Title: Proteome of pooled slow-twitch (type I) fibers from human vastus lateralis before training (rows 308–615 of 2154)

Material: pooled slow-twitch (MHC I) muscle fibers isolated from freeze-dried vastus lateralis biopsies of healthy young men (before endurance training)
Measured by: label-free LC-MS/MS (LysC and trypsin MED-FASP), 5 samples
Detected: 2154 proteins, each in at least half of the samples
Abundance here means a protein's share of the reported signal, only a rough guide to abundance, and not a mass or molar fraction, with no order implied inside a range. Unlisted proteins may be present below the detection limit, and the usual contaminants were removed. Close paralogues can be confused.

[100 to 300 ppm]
A2M
ACO1
ACYP2
ADPRHL1
AIFM1
ALDH2
ALDH4A1
ALDH5A1
ALDH9A1
ANXA5
APEH
ATP1A2
ATP5ME
ATP5PF
ATP5PO
C1QBP
C3
CAMK2B
CAND2
CANX
CAP2
CAPN1
CAPN3
CAPNS1
CCT3
CFL1
CISD1
CLIP1
CMYA5
COL15A1
COL3A1
COQ5
COX6C
COX7A1
COX7B
CTSD
CYB5R3
DARS1
DDB1
DGLUCY
DYNC1H1
EEF1D
EHD2
EIF4A1
FBN1
FGA
FGG
FKBP3
FN1
GANAB
GLO1
GPD1L
GRHPR
GSN
GSTM3
GSTO1
H2AZ1/H2AZ2
HIBADH
HNRNPA2B1
HNRNPK
HPX
HSDL2
HSPA5
HSPB2
HSPE1
IDH3A
IDH3B
IGKV3-20
IGLC6
LRBA
LRRC20
LRRC47
LYZ
MSN
MYH14
MYH6
MYL12B
MYLK2
NDUFA10
NDUFA7
NDUFA9
NDUFB10
NDUFB11
NDUFB8
NDUFC2/NDUFC2-KCTD14
NDUFV2
NID1
NID2
NME2
NSFL1C
OLA1
ORM1
PCMT1
PDHX
PDLIM1
PLIN3
PLIN4
PPIA
PPL
PPP2R1A
PRDX5
PRKACA
PROB1
PSMA1
PSMB5
QDPR
RAD23A
RAD23B
RNH1
RPSA
S100A6
S100A8
SAMM50
SELENBP1
SH3BGR
SLC4A1
SMTNL1
SMTNL2
SPEG
SPTA1
SPTAN1
STBD1
STIP1
SYNPO
TOM1
TPT1
TRDN
TUBB
TXN
UQCR10
UQCRH
UQCRQ

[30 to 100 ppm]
ABHD14B
ACY1
ADH5
ADSL
AHCY
AK2
AKR7A2
ALDH1B1
ANXA11
APOD
ARHGDIA
ATAD3A
ATIC
ATP1B1
ATP5F1E/ATP5F1EP2
ATP5MG
BCL2L13
BLMH
BSG
C11orf54
CACNA1S
CACNA2D1
CALR
CALU
CAPN2
CAVIN2
CAVIN4
CBR1
CCT2
CCT5
CCT6A
CCT8
COQ6
CPT1B
CPT2
CSTB
CYB5B
DAG1
DCTN2
DHTKD1
DMBT1
DNAJA2
DNPH1
DPP3
DPYSL2
DYNLL1
ECI2
EEA1
EIF3A
EPHX1
EPM2A
EPRS1
F8VWQ7
FABP4
FABP5
FGB
FHOD1
FKBP1A
GAMT
GC
GLUD1/GLUD2
GNB2
GSR
H1-0
H1-2
H2AC20/H2AC18/H2AC14/…
HIBCH
HK1
HNRNPA1/HNRNPA1L2
HNRNPH1
HNRNPM
HSD17B10
HSP90B1
HSPB8
IGF2R
IGHG2
IMPA1
JSRP1
JUP
KPNB1
LACTB
LAMA5
LAMB1
LMNB2
LMOD3
LONP1
LRPAP1
LRPPRC
LTA4H
LUM
MAOB
MAPT
ME1
MGST3
MT-ATP6
MT-ND4
MT-ND5
MTHFD1
MUC5B
MYBPH
MYO18A
MYPN
NDUFA2
NDUFA6
NDUFAB1
NDUFB2
NDUFB9
NDUFS4
NDUFS5
NDUFS6
NEXN
NIPSNAP3B
NOL3
NT5C
OPA1
OPLAH
PACSIN3
PAFAH1B1
PBXIP1
PCBP1
PCYOX1
PDAP1
PDIA3
PDLIM7
PERM1
PGM5
PGP
PHB2
PHKA1
PHKB
PHKG1
PLCD4
PPIF
PPP1CB
PPP1R3A
PPP2CB
PRR33
PRR4
PSMA2
PSMA3
PSMA5
PSMA6
PSMA7
PSMB4
PSMB6
PSMC6
PSME1
PTGES2
PTGR2
RAN
RPLP2
RPS3A
SCRN2
SERBP1
SERPINB6
SFN
SGCA
SLMAP
SMPX
SPTBN1
ST13/ST13P5
STIM1
SUCLG2
SVIL
SYNE2
TLN1
TST
TTR
UBE2L3
UBE2N
UCHL3
USP14
USP5
VAPB
XIRP2
YWHAB